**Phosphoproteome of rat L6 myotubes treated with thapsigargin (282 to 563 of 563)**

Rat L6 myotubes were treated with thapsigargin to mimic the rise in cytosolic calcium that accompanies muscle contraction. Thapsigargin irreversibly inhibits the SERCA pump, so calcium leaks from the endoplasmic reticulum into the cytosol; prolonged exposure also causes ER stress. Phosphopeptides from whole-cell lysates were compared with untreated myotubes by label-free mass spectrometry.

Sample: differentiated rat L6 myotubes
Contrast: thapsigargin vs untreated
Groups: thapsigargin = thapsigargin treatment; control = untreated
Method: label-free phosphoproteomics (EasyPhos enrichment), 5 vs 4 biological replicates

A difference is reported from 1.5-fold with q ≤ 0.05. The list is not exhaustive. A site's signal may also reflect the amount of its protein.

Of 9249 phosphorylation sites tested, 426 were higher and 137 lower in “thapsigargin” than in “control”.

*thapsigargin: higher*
Filamin-A-interacting protein 1 (Filip1 S1206) [Q8K4T4] — 3.8-fold, 5/5 agree
Filamin-A-interacting protein 1 (Filip1 S1203) [Q8K4T4] — 3.8-fold, 5/5 agree
CLIP-associating protein 2 (Clasp2 S413) [Q99JD4] — 3.8-fold, 5/5 agree
Prelamin-A/C (Lmna S428) [P48679] — 3.8-fold, 3/3 agree
Eukaryotic translation initiation factor 3 subunit C (Eif3c S907) [B5DFC8] — 3.8-fold, 5/5 agree
Solute carrier family 12 member 4 (Slc12a4 S967) [Q63632] — 3.8-fold, 5/5 agree
ARL14 effector protein (Arl14ep S179 and/or S182) [Q5FVK8] — 3.7-fold, 5/5 agree
Syntaxin-18 (Stx18 S190) [Q68FW4] — 3.7-fold, 5/5 agree
ADP-ribosylation factor GTPase-activating protein 2 (Arfgap2 S239) [Q3MID3] — 3.7-fold, 5/5 agree
Tyrosine-protein phosphatase non-receptor type 1 (Ptpn1 S335 and/or S338) [P20417] — 3.6-fold, 4/4 agree
BTB/POZ domain-containing protein 8 (Btbd8 S727 and/or S730) [D4A0X3] — 3.6-fold, 5/5 agree
Mitochondrial import receptor subunit TOM20 homolog (Tomm20 S138) [Q62760] — 3.6-fold, 5/5 agree
Thymosin beta-4 (Tmsb4x T34) [P62329] — 3.6-fold, 4/4 agree
Serine/threonine-protein phosphatase 2B catalytic subunit beta isoform (Ppp3cb S479) [P20651] — 3.6-fold, 5/5 agree
PPFIA binding protein 1 (Ppfibp1 S522) [A0A0G2K781] — 3.6-fold, 5/5 agree
Alpha- and gamma-adaptin-binding protein p34 (Aagab S196) [Q9R0Z7] — 3.5-fold, 5/5 agree
Thyroid hormone receptor-associated protein 3 (Thrap3 S572) [Q5M7V8] — 3.5-fold, 5/5 agree
Actin-related protein 2/3 complex subunit 1B (Arpc1b S310) [O88656] — 3.4-fold, 5/5 agree
Negative elongation factor E (Nelfe S51) [Q6MG75] — 3.4-fold, 4/4 agree
Transcription factor BTF3 (Btf3 S129) [Q5U3Y8] — 3.4-fold, 5/5 agree
Rho guanine nucleotide exchange factor 7 (Arhgef7 S560) [O55043] — 3.4-fold, 5/5 agree
FHF complex subunit HOOK interacting protein 2A (Fhip2a S190) [D4A3I5] — 3.4-fold, 5/5 agree
Actin-histidine N-methyltransferase (Setd3 T14) [G3V6U9] — 3.4-fold, 5/5 agree
Solute carrier family 12 member 2 (Slc12a2 T203 and/or T208) [E9PTX9] — 3.4-fold, 5/5 agree
Cardiac-enriched FHL2-interacting protein (CEFIP S882) [M0RD54] — 3.4-fold, 5/5 agree
UPF0688 protein C1orf174 homolog (RGD1304567 S22) [G3V981] — 3.3-fold, 5/5 agree
Family with sequence similarity 241 member A (Fam241a T12) [D4A9Y2] — 3.3-fold, 5/5 agree
Protein phosphatase 1 regulatory subunit 12A (Ppp1r12a S542) [Q10728] — 3.2-fold, 5/5 agree
Serine/threonine/tyrosine interacting like 2 (Styxl2 S957) [D3ZRM0] — 3.2-fold, 5/5 agree
Voltage-dependent L-type calcium channel subunit beta-1 (Cacnb1 S193) [P54283] — 3.2-fold, 5/5 agree
BCL2-associated transcription factor 1, isoform CRA_a (Bclaf1 S525) [B1WC16] — 3.2-fold, 5/5 agree
Mannosyltransferase (Pigb S29) [D3ZYY8] — 3.2-fold, 5/5 agree
Diacylglycerol kinase (Dgkh S53) [D3ZSZ6] — 3.1-fold, 5/5 agree
Heme oxygenase 2 (Hmox2 S2 and/or S3) [P23711] — 3.1-fold, 5/5 agree
28 kDa heat- and acid-stable phosphoprotein (Pdap1 S178) [Q62785] — 3.1-fold, 5/5 agree
UBX domain-containing protein 7 (AABR07034438.1 S206) [D3ZCR9] — 3.1-fold, 4/4 agree
Voltage-dependent L-type calcium channel subunit beta-1 (Cacnb1 S191) [P54283] — 3.1-fold, 5/5 agree
26S proteasome non-ATPase regulatory subunit 11 (Psmd11 S14) [F1LMZ8] — 3.1-fold, 5/5 agree
Rab11 family-interacting protein 5 (Rab11fip5 S251) [A0A0G2K1W1] — 3.1-fold, 5/5 agree
FHF complex subunit HOOK interacting protein 2A (Fhip2a S187) [D4A3I5] — 3.1-fold, 5/5 agree
Ahnak2 S4167 [F1LUD3] — 3.1-fold, 4/4 agree
RALBP1 associated Eps domain containing 1 (Reps1 S220 and/or S221) [A0A0G2JZY3] — 3.1-fold, 5/5 agree
Calpastatin (Cast S143) [P27321] — 3.1-fold, 5/5 agree
SERPINE1 mRNA-binding protein 1 (Serbp1 S243) [Q6AXS5] — 3.1-fold, 5/5 agree
Arf-GAP with Rho-GAP domain, ANK repeat and PH domain-containing protein 1 (Arap1 S725) [F1LM60] — 3.1-fold, 4/4 agree
MTSS I-BAR domain containing 1 (Mtss1 S319) [A0A0G2K2D5] — 3-fold, 4/4 agree
Cytoplasmic dynein 1 intermediate chain 2 (Dync1i2 S101) [Q62871] — 3-fold, 5/5 agree
Drebrin (Dbn1 S241) [Q07266] — 3-fold, 3/3 agree
Myosin-binding protein H (Mybph S428) [O88599] — 3-fold, 5/5 agree
Phosphoacetylglucosamine mutase (Pgm3 S64) [B2RYN0] — 3-fold, 5/5 agree
ADP-ribosylation factor GTPase-activating protein 3 (Arfgap3 S467) [Q4KLN7] — 2.9-fold, 4/4 agree
Nestin (Nes S960) [P21263] — 2.9-fold, 5/5 agree
TBC1 domain family, member 22a (Tbc1d22a S142) [D3Z994] — 2.9-fold, 4/4 agree
Translocon-associated protein subunit gamma (Ssr3 S11) [Q08013] — 2.9-fold, 5/5 agree
Tankyrase 1 binding protein 1 (Tnks1bp1 S841) [D3ZF26] — 2.9-fold, 5/5 agree
RAS protein activator like 2 (Rasal2 S805) [A0A0G2JTA7] — 2.9-fold, 5/5 agree
Serine/threonine-protein kinase WNK1 (Wnk1 S168) [Q9JIH7] — 2.8-fold, 5/5 agree
Myosin-3 (Myh3 S1401) [P12847] — 2.8-fold, 4/4 agree
SLAIN motif family, member 2 (Slain2 S88) [G3V6A2] — 2.8-fold, 5/5 agree
E3 ubiquitin protein ligase (Rnf20 S522) [D3ZYQ9] — 2.8-fold, 5/5 agree
Cytoplasmic dynein 1 intermediate chain 2 (Dync1i2 S92) [Q62871] — 2.8-fold, 5/5 agree
CLIP-associating protein 2 (Clasp2 S410) [Q99JD4] — 2.8-fold, 5/5 agree
CCR4-NOT transcription complex subunit 2 (Cnot2 S72) [Q5PPJ8] — 2.8-fold, 5/5 agree
BCL2-associated transcription factor 1, isoform CRA_a (Bclaf1 S531) [B1WC16] — 2.8-fold, 5/5 agree
cAMP regulated phosphoprotein 21 (Arpp21 S381) [D3ZQR3] — 2.8-fold, 5/5 agree
Dmx-like 2 (Dmxl2 S1405) [F1M3W5] — 2.8-fold, 3/3 agree
Ahnak2 S5505 [F1LUD3] — 2.8-fold, 5/5 agree
Eukaryotic translation initiation factor 4E nuclear import factor 1 (Eif4enif1 S712) [D4ACF1] — 2.8-fold, 4/4 agree
EH domain binding protein 1-like 1 (Ehbp1l1 S1322) [A0A0G2K6R8] — 2.8-fold, 5/5 agree
Mast2 S93 [D3ZAR2] — 2.7-fold, 5/5 agree
Matrin-3 (Matr3 S188) [P43244] — 2.7-fold, 5/5 agree
Target of myb1 like 2 membrane trafficking protein (Tom1l2 S394) [A0A0G2K9L2] — 2.7-fold, 5/5 agree
Nestin (Nes S927) [P21263] — 2.7-fold, 5/5 agree
1-phosphatidylinositol 3-phosphate 5-kinase (Pikfyve S324) [D3ZYT8] — 2.7-fold, 4/4 agree
Rho guanine nucleotide exchange factor 17 (Arhgef17 S740) [A0A0G2JXT9] — 2.7-fold, 3/3 agree
1-phosphatidylinositol 4,5-bisphosphate phosphodiesterase beta-3 (Plcb3 S535) [Q99JE6] — 2.7-fold, 5/5 agree
Transmembrane and coiled-coil domain family 1 (Tmcc1 S388) [D3ZH14] — 2.7-fold, 5/5 agree
Protein enabled homolog (Enah T437) [A0A0G2K6I4] — 2.7-fold, 5/5 agree
E3 ubiquitin-protein ligase (Ubr3 S1052) [D4A7F0] — 2.6-fold, 5/5 agree
Methyl-CpG-binding protein 2 (Mecp2 S421) [Q00566] — 2.6-fold, 5/5 agree
Inactive tyrosine-protein kinase PEAK1 (Peak1 T279) [D4A563] — 2.6-fold, 5/5 agree
Inactive tyrosine-protein kinase PEAK1 (Peak1 S281) [D4A563] — 2.6-fold, 5/5 agree
Nipped-B protein (Nipbl S1036) [A0A0G2K0J4] — 2.6-fold, 5/5 agree
Prelamin-A/C (Lmna S637) [P48679] — 2.6-fold, 5/5 agree
Filamin-A-interacting protein 1 (Filip1 S1054) [Q8K4T4] — 2.6-fold, 5/5 agree
SCY1-like protein 2 (Scyl2 S622) [D4A1Y0] — 2.6-fold, 5/5 agree
Scavenger receptor class F, member 2 (Scarf2 S782) [D3ZBQ5] — 2.6-fold, 3/3 agree
Importin subunit alpha (Kpna3 S56) [Q56R18] — 2.5-fold, 5/5 agree
Fxr2 protein (Fxr2 S636) [B1H2A6] — 2.5-fold, 3/3 agree
Stromal interaction molecule 2 (Stim2 S518) [D4A5X1] — 2.5-fold, 5/5 agree
SMCR8-C9orf72 complex subunit (Smcr8 S488) [D3ZJR6] — 2.5-fold, 5/5 agree
Ataxin 2 (Atxn2 S202) [F1M049] — 2.5-fold, 5/5 agree
Nestin (Nes S924) [P21263] — 2.5-fold, 5/5 agree
Xin actin-binding repeat containing 1 (Xirp1 S558) [D4ABA9] — 2.5-fold, 4/4 agree
cAMP regulated phosphoprotein 21 (Arpp21 S362) [D3ZQR3] — 2.5-fold, 4/4 agree
cAMP regulated phosphoprotein 21 (Arpp21 S365) [D3ZQR3] — 2.5-fold, 4/4 agree
SMCR8-C9orf72 complex subunit (Smcr8 S491) [D3ZJR6] — 2.5-fold, 5/5 agree
Inactive tyrosine-protein kinase PEAK1 (Peak1 S998) [D4A563] — 2.5-fold, 5/5 agree
Tensin 1 (Tns1 S792) [F1LN42] — 2.4-fold, 5/5 agree
Phosphoglucomutase-1 (Pgm1 S117) [P38652] — 2.4-fold, 5/5 agree
Sacsin (Sacs S2521) [D4A1D3] — 2.4-fold, 5/5 agree
cAMP-dependent protein kinase type I-alpha regulatory subunit (Prkar1a S77) [P09456] — 2.4-fold, 5/5 agree
Mageb4 S83 [E9PSY2] — 2.4-fold, 4/4 agree
Zinc finger CCCH-type with G patch domain-containing protein (Zgpat S349) [Q5PPF5] — 2.4-fold, 5/5 agree
Family with sequence similarity 171, member A2 (Fam171a2 S475 and/or S479) [D3ZT47] — 2.4-fold, 3/3 agree
DDB1- and CUL4-associated factor 10 (Dcaf10 S353) [D4A8G6] — 2.4-fold, 5/5 agree
Cytosolic purine 5'-nucleotidase (Nt5c2 S511) [D3ZMY7] — 2.4-fold, 5/5 agree
Mediator of RNA polymerase II transcription subunit 24 (Med24 S860) [Q4V8B3] — 2.4-fold, 5/5 agree
Nuclear receptor coactivator 7 (Ncoa7 S209) [F1LWN1] — 2.4-fold, 5/5 agree
Nuclear receptor coactivator 7 (Ncoa7 S212) [F1LWN1] — 2.4-fold, 5/5 agree
Cold-inducible RNA-binding protein (Cirbp S146) [P60825] — 2.4-fold, 5/5 agree
protein-serine/threonine phosphatase (Ssh1 S967) [F1LWM1] — 2.4-fold, 5/5 agree
cAMP regulated phosphoprotein 21 (Arpp21 S419) [D3ZQR3] — 2.3-fold, 2/2 agree
Solute carrier family 12, member 6 (Slc12a6 S1029) [G3V6N7] — 2.3-fold, 5/5 agree
Dihydropyrimidinase-related protein 2 (Dpysl2 S570) [P47942] — 2.3-fold, 5/5 agree
Triple functional domain protein (Trio S2428) [F1M0Z1] — 2.3-fold, 5/5 agree
Calcium/calmodulin-dependent protein kinase type II subunit gamma (Camk2g S325) [P11730] — 2.3-fold, 5/5 agree
Exocyst complex component 1 (Exoc1 S476) [F1LQN9] — 2.3-fold, 5/5 agree
Calpastatin (Cast S120) [P27321] — 2.3-fold, 5/5 agree
Eukaryotic translation initiation factor 4B (Eif4b S497) [Q5RKG9] — 2.3-fold, 5/5 agree
Disks large-associated protein 4 (Dlgap4 S744) [P97839] — 2.3-fold, 5/5 agree
Dock1 S1860 [D3ZZW1] — 2.3-fold, 4/4 agree
Calcium/calmodulin-dependent protein kinase kinase 2 (Camkk2 S132) [O88831] — 2.3-fold, 5/5 agree
Ras GTPase-activating protein 3 (Rasa3 S809) [Q9QYJ2] — 2.3-fold, 5/5 agree
Protein Smaug homolog 1 (Samd4a S191) [B5DF21] — 2.3-fold, 5/5 agree
Eukaryotic elongation factor 2 kinase (Eef2k S365) [P70531] — 2.3-fold, 5/5 agree
GRB10 interacting GYF protein 2 (Gigyf2 S523) [A0A096MJI4] — 2.3-fold, 4/4 agree
PPFIA binding protein 1 (Ppfibp1 S445) [A0A0G2K781] — 2.3-fold, 5/5 agree
Cardiac-enriched FHL2-interacting protein (CEFIP S878) [M0RD54] — 2.3-fold, 5/5 agree
Synaptopodin 2-like (Synpo2l S197) [D3ZZ68] — 2.3-fold, 4/4 agree
Synaptopodin 2-like (Synpo2l S191) [D3ZZ68] — 2.3-fold, 4/4 agree
Disks large-associated protein 4 (Dlgap4 S581) [P97839] — 2.3-fold, 5/5 agree
Serine/threonine/tyrosine interacting like 2 (Styxl2 S955) [D3ZRM0] — 2.2-fold, 3/3 agree
Filamin A interacting protein 1-like (Filip1l S1045) [D4A900] — 2.2-fold, 4/4 agree
Heterogeneous nuclear ribonucleoprotein U (Hnrnpu S58) [Q6IMY8] — 2.2-fold, 5/5 agree
A0A0U1RRV0 S156 — 2.2-fold, 5/5 agree
Protein LYRIC (Mtdh S297) [Q9Z1W6] — 2.2-fold, 5/5 agree
Filamin-C (Flnc S2237) [D3ZHA0] — 2.2-fold, 5/5 agree
Protein phosphatase 1 regulatory subunit 7 (Ppp1r7 S12) [Q5HZV9] — 2.2-fold, 5/5 agree
Spermatogenesis-defective protein 39 homolog (Vipas39 S122) [Q5PQN6] — 2.2-fold, 5/5 agree
Serine/threonine-protein kinase MRCK alpha (Cdc42bpa S1719) [O54874] — 2.2-fold, 5/5 agree
Wolframin ER transmembrane glycoprotein (Wfs1 S32) [E9PT53] — 2.2-fold, 5/5 agree
Neurofibromin (Nf1 S2807 and/or S2810) [P97526] — 2.2-fold, 4/4 agree
Inactive tyrosine-protein kinase PEAK1 (Peak1 S820) [D4A563] — 2.2-fold, 4/4 agree
Myotubularin-related protein 12 (Mtmr12 S602) [Q5FVM6] — 2.2-fold, 4/4 agree
Oxysterol-binding protein (Osbpl11 S183) [B5DF74] — 2.2-fold, 5/5 agree
Nestin (Nes S957) [P21263] — 2.1-fold, 5/5 agree
Tight junction protein ZO-1 (Tjp1 S212) [A0A0G2K2P5] — 2.1-fold, 5/5 agree
Gem-associated protein 5 (Gemin5 S757) [D3ZGD0] — 2.1-fold, 5/5 agree
AHNAK nucleoprotein (Ahnak S2639) [A0A0G2JUA5] — 2.1-fold, 5/5 agree
Filamin-C (Flnc S2656) [D3ZHA0] — 2.1-fold, 5/5 agree
Tight junction protein ZO-1 (Tjp1 S1576) [A0A0G2K2P5] — 2.1-fold, 5/5 agree
Voltage-dependent L-type calcium channel subunit beta-1 (Cacnb1 S186) [P54283] — 2.1-fold, 5/5 agree
Microtubule-associated protein 1B (Map1b S1765) [P15205] — 2.1-fold, 5/5 agree
Tyrosine-protein phosphatase non-receptor type 21 (Ptpn21 S670) [Q62728] — 2.1-fold, 5/5 agree
AHNAK nucleoprotein (Ahnak S136) [A0A0G2JUA5] — 2.1-fold, 5/5 agree
Torsin-1A-interacting protein 2 (Tor1aip2 S104) [Q6P752] — 2.1-fold, 5/5 agree
AMP deaminase 2 (Ampd2 S79) [Q02356] — 2-fold, 5/5 agree
Phosphorylase b kinase regulatory subunit alpha, skeletal muscle isoform (Phka1 S974) [Q64649] — 2-fold, 4/4 agree
Serine/threonine-protein phosphatase 2A 56 kDa regulatory subunit (Ppp2r5a S49) [D3ZDI7] — 2-fold, 5/5 agree
non-specific serine/threonine protein kinase (Rps6kc1 S562) [D3Z991] — 2-fold, 5/5 agree
non-specific serine/threonine protein kinase (Rps6kc1 S559) [D3Z991] — 2-fold, 5/5 agree
[histone H3]-lysine(4) N-methyltransferase (Setd1a T1173 and/or S1175) [A0A0G2K6T6] — 2-fold, 5/5 agree
Vimentin (Vim S29) [P31000] — 2-fold, 4/4 agree
Exocyst complex component 8 (Exoc8 S28) [O54924] — 2-fold, 5/5 agree
Neurofibromin (Nf1 S2504) [P97526] — 2-fold, 5/5 agree
Terminal nucleotidyltransferase 4B (Tent4b S545) [A0A0G2K239] — 2-fold, 5/5 agree
Serine/threonine-protein kinase mTOR (Mtor S2481) [P42346] — 2-fold, 5/5 agree
Serine/threonine-protein kinase mTOR (Mtor S2478) [P42346] — 2-fold, 5/5 agree
A0A140UHX2 S407 — 2-fold, 5/5 agree
Polybromo 1 (Pbrm1 S985) [D3ZT52] — 2-fold, 5/5 agree
La ribonucleoprotein 4B (Larp4b S568) [D3ZF45] — 2-fold, 5/5 agree
Neuron navigator 1 (Nav1 S1087) [D4A5I4] — 2-fold, 5/5 agree
Vimentin (Vim S459) [P31000] — 2-fold, 5/5 agree
Peroxisomal biogenesis factor 19 (Pex19 S66) [Q9QYU1] — 1.9-fold, 5/5 agree
Repressor of RNA polymerase III transcription MAF1 homolog (Maf1 S75) [Q5XIH0] — 1.9-fold, 5/5 agree
Microtubule-associated protein 1A (Map1a S1574) [P34926] — 1.9-fold, 4/4 agree
A-kinase anchor protein 6 (Akap6 S1323) [Q9WVC7] — 1.9-fold, 5/5 agree
Trafficking kinesin protein 1 (Trak1 S199) [D4ACC5] — 1.9-fold, 5/5 agree
Sorting nexin-17 (Snx17 S437) [Q6AYS6] — 1.9-fold, 5/5 agree
Sorting nexin-17 (Snx17 S440) [Q6AYS6] — 1.9-fold, 5/5 agree
E3 ubiquitin-protein ligase TTC3 (Ttc3 S1029) [D3ZSP7] — 1.9-fold, 4/4 agree
Supervillin (Svil S983) [F1M155] — 1.9-fold, 5/5 agree
Homer protein homolog 3 (Homer3 S158) [Q9Z2X5] — 1.9-fold, 5/5 agree
Oxysterol-binding protein (Osbpl5 S746) [A0A0G2JV78] — 1.9-fold, 5/5 agree
Oxysterol-binding protein (Osbpl5 S749) [A0A0G2JV78] — 1.9-fold, 5/5 agree
Vimentin (Vim T458) [P31000] — 1.9-fold, 5/5 agree
Sorting nexin-16 (Snx16 S32) [P57769] — 1.9-fold, 5/5 agree
5'-AMP-activated protein kinase catalytic subunit alpha-1 (Prkaa1 S496) [P54645] — 1.9-fold, 5/5 agree
KN motif and ankyrin repeat domain-containing protein 2 (Kank2 S358) [D3ZD05] — 1.9-fold, 3/3 agree
Stromal interaction molecule 2 (Stim2 S526) [D4A5X1] — 1.8-fold, 5/5 agree
Misshapen-like kinase 1 (Mink1 S602) [F1LP90] — 1.8-fold, 5/5 agree
Transcription factor 12 (Tcf12 S333) [P51514] — 1.8-fold, 3/3 agree
Protein cordon-bleu (Cobl S252) [D3ZUI5] — 1.8-fold, 5/5 agree
DENN domain containing 2B (Dennd2b S478) [D4A9H6] — 1.8-fold, 5/5 agree
Regulatory associated protein of MTOR, complex 1 (Rptor S722) [D3ZDU2] — 1.8-fold, 5/5 agree
Paternally-expressed gene 3 protein (Peg3 S97) [D4AB33] — 1.8-fold, 5/5 agree
Ddx3y S74 [A0A0G2K719] — 1.8-fold, 4/4 agree
Copper chaperone for superoxide dismutase (Ccs S267) [Q9JK72] — 1.8-fold, 5/5 agree
Cytoplasmic dynein 1 intermediate chain 2 (Dync1i2 S97) [Q62871] — 1.7-fold, 5/5 agree
Inactive rhomboid protein 1 (Rhbdf1 S11) [Q499S9] — 1.7-fold, 4/4 agree
Inactive rhomboid protein 1 (Rhbdf1 S8) [Q499S9] — 1.7-fold, 4/4 agree
Eukaryotic translation initiation factor 4 gamma 1 (Eif4g1 T1218) [D4AD15] — 1.7-fold, 4/4 agree
Protein phosphatase 1 regulatory subunit (Ppp1r12b S709) [D3ZIC4] — 1.7-fold, 5/5 agree
Eukaryotic translation initiation factor 4B (Eif4b S498) [Q5RKG9] — 1.7-fold, 5/5 agree
Rho GTPase-activating protein 35 (Arhgap35 S1179) [P81128] — 1.7-fold, 5/5 agree
Itgb1bp1 S41 [B5DFL3] — 1.7-fold, 5/5 agree
Cytospin-A (Specc1l S888) [Q2KN99] — 1.7-fold, 5/5 agree
Cleavage and polyadenylation specificity factor subunit 2 (Cpsf2 S613) [D3Z9E6] — 1.7-fold, 4/4 agree
Fos-related antigen 2 (Fosl2 S320) [P51145] — 1.7-fold, 4/4 agree
Protein transport protein sec16 (Sec16a S2089) [D3ZN76] — 1.7-fold, 5/5 agree
KN motif and ankyrin repeat domain-containing protein 2 (Kank2 S561) [D3ZD05] — 1.7-fold, 5/5 agree
Stromal interaction molecule 1 (Stim1 S512) [P84903] — 1.7-fold, 5/5 agree
ORC ubiquitin ligase 1 (Obi1 S526) [D3ZAB6] — 1.7-fold, 5/5 agree
ORC ubiquitin ligase 1 (Obi1 S523) [D3ZAB6] — 1.7-fold, 5/5 agree
Eukaryotic translation initiation factor 4 gamma 1 (Eif4g1 S1203) [D4AD15] — 1.7-fold, 4/4 agree
Solute carrier family 12, member 6 (Slc12a6 S1032) [G3V6N7] — 1.7-fold, 5/5 agree
ATP-dependent RNA helicase DHX29 (Dhx29 S27) [D3ZHW0] — 1.7-fold, 5/5 agree
Phosphatidylinositol 4-phosphate 3-kinase C2 domain-containing subunit alpha (Pik3c2a S616) [D3ZTF6] — 1.7-fold, 5/5 agree
Mitogen-activated protein kinase 7 (Mapk7 S721 and/or T723) [P0C865] — 1.7-fold, 4/4 agree
Ankyrin repeat and LEM domain-containing protein 2 (Ankle2 S679) [Q7TP65] — 1.7-fold, 5/5 agree
Sorting nexin (Snx18 S190) [D3ZZ38] — 1.6-fold, 4/4 agree
Serine/threonine-protein kinase DCLK1 (Dclk1 S46) [O08875] — 1.6-fold, 5/5 agree
Nuclear transcription factor, X-box binding 1 (Nfx1 S130) [Q4V7B3] — 1.6-fold, 5/5 agree
Emerin (Emd S88) [Q63190] — 1.6-fold, 5/5 agree
Torsin-1A-interacting protein 1 (Tor1aip1 S134) [Q5PQX1] — 1.6-fold, 5/5 agree
Importin subunit alpha (Kpna3 S60) [Q56R18] — 1.6-fold, 5/5 agree
Transmembrane protein 63B (Tmem63b S111) [D4A105] — 1.6-fold, 5/5 agree
Tetratricopeptide repeat protein 1 (Ttc1 S23) [Q66H09] — 1.6-fold, 5/5 agree
Eukaryotic translation initiation factor 5B (Eif5b S209) [B2GUV7] — 1.6-fold, 5/5 agree
Striated muscle-specific serine/threonine-protein kinase (Speg S493) [Q63638] — 1.6-fold, 5/5 agree
Cyclin-dependent kinase 17 (Cdk17 S92) [O35831] — 1.6-fold, 5/5 agree
Protein CASC3 (Casc3 S34) [Q8K3X0] — 1.6-fold, 5/5 agree
Taxilin gamma (Txlng S72) [A0A0G2QC39] — 1.6-fold, 5/5 agree
Supervillin (Svil S851) [F1M155] — 1.6-fold, 5/5 agree
Caskin-2 (Caskin2 S874 and/or S875) [D4A9T0] — 1.6-fold, 5/5 agree
Myl6b S24 [D3ZHA7] — 1.6-fold, 5/5 agree
Regulator of G-protein signaling 12 (Rgs12 S879) [O08774] — 1.6-fold, 5/5 agree
Emerin (Emd S72) [Q63190] — 1.6-fold, 5/5 agree
Emerin (Emd S69) [Q63190] — 1.6-fold, 5/5 agree
mRNA cap guanine-N(7) methyltransferase (Rnmt S94) [Q5U2U7] — 1.5-fold, 5/5 agree
Pleckstrin homology domain-containing family F member 2 (Plekhf2 S230) [B1WBV4] — 1.5-fold, 5/5 agree

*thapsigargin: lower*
Ubap2l S605 [A0A0G2JYC6] — 1.8-fold, 4/4 agree
Actin-binding LIM protein 1 (Ablim1 S51) [A0A0G2JW01] — 1.8-fold, 5/5 agree
Sh3pxd2a S354 [D3ZMW5] — 1.8-fold, 5/5 agree
Serine/threonine-protein kinase MARK2 (Mark2 S390) [O08679] — 1.8-fold, 4/4 agree
NCK-associated protein 5-like (Nckap5l S491) [D3Z9A7] — 1.7-fold, 5/5 agree
Mitogen-activated protein kinase kinase kinase 1 (Map3k1 S999) [Q62925] — 1.7-fold, 5/5 agree
Ythdc2 S1222 [D3ZIV8] — 1.7-fold, 5/5 agree
Myocyte-specific enhancer factor 2A (Mef2a S235) [Q2MJT0] — 1.7-fold, 5/5 agree
Oxysterol-binding protein (Osbpl11 S185) [B5DF74] — 1.7-fold, 5/5 agree
Poly(RC) binding protein 2 (Pcbp2 S189) [Q6AYU5] — 1.7-fold, 5/5 agree
Small ribosomal subunit protein eS6 (Rps6 S244) [P62755] — 1.7-fold, 5/5 agree
Ubiquitin carboxyl-terminal hydrolase 19 (Usp19 S281 and/or S283) [Q6J1Y9] — 1.6-fold, 5/5 agree
non-specific serine/threonine protein kinase (Map4k4 S615) [A0A0G2K7W4] — 1.6-fold, 5/5 agree
Cardiac-enriched FHL2-interacting protein (CEFIP S1200) [M0RD54] — 1.6-fold, 5/5 agree
Supervillin (Svil T1181) [F1M155] — 1.6-fold, 5/5 agree
Tensin 1 (Tns1 S949) [F1LN42] — 1.6-fold, 5/5 agree
Plasma membrane calcium-transporting ATPase 1 (Atp2b1 S1182) [P11505] — 1.6-fold, 5/5 agree
Titin (Ttn S313) [D4A8Y1] — 1.6-fold, 5/5 agree
Titin (Ttn S315) [D4A8Y1] — 1.6-fold, 5/5 agree
Actin filament-associated protein 1 (Afap1 S680) [Q8VH46] — 1.6-fold, 5/5 agree
Ankyrin repeat domain-containing protein 17 (Ankrd17 S2156) [D4A0B4] — 1.6-fold, 5/5 agree
Arf-GAP with SH3 domain, ANK repeat and PH domain-containing protein 1 (Asap1 S1042) [Q1AAU6] — 1.6-fold, 5/5 agree
RAS protein activator like 2 (Rasal2 S876 and/or S879) [A0A0G2JTA7] — 1.6-fold, 5/5 agree
Phosphatidylinositol 4-kinase alpha (Pi4ka S1430) [O08662] — 1.6-fold, 5/5 agree
Tensin 1 (Tns1 T565) [F1LN42] — 1.6-fold, 5/5 agree
R3H domain containing 1 (R3hdm1 T341) [F1LNT3] — 1.6-fold, 5/5 agree
Interferon regulatory factor 2 binding protein 1 (Irf2bp1 S66) [D4AAZ8] — 1.6-fold, 5/5 agree
TRAF-type zinc finger domain-containing protein 1 (Trafd1 S450) [Q99MM4] — 1.6-fold, 5/5 agree
Rho GTPase activating protein 23 (Arhgap23 S403) [F1M2D4] — 1.6-fold, 5/5 agree
Reticulon-4 (Rtn4 T429) [Q9JK11] — 1.6-fold, 5/5 agree
Anillin (Anln S596) [M0RDG0] — 1.5-fold, 5/5 agree
Signal-induced proliferation-associated 1 like 3 (Sipa1l3 S1358) [F1LYG2] — 1.5-fold, 5/5 agree
Disabled homolog 2-interacting protein (Dab2ip S799 and/or S802) [Q6P730] — 1.5-fold, 4/4 agree
Filamin-A-interacting protein 1 (Filip1 S978) [Q8K4T4] — 1.5-fold, 5/5 agree
Transcription factor binding to IGHM enhancer 3 (Tfe3 S558) [D3ZAW6] — 1.5-fold, 5/5 agree
Cardiac-enriched FHL2-interacting protein (CEFIP S1214) [M0RD54] — 1.5-fold, 5/5 agree
Formin 1 (Fmn1 S589) [D4A7C2] — 1.5-fold, 4/4 agree
Tensin 1 (Tns1 S1762) [F1LN42] — 1.5-fold, 5/5 agree
Alpha-tubulin N-acetyltransferase 1 (Atat1 S315) [Q6MG11] — 1.5-fold, 5/5 agree
Mesoderm induction early response protein 1 (Mier1 S372) [E9PT68] — 1.5-fold, 5/5 agree